PF3D7_1332300 (Trafficking protein particle complex subunit 2, putative), Plasmodium falciparum

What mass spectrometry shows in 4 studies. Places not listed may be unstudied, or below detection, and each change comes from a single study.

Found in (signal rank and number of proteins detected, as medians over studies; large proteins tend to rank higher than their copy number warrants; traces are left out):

- asexual blood stage (Plasmodium falciparum with Homo sapiens)  #1800 of 5900 (1 study)
- stage V gametocytes  #1300 of 2300 (1 study)
- cultured cells  #1800 of 3800 (2 studies, 1800 to 1900)
- gametocytes  #2500 of 4700 (1 study)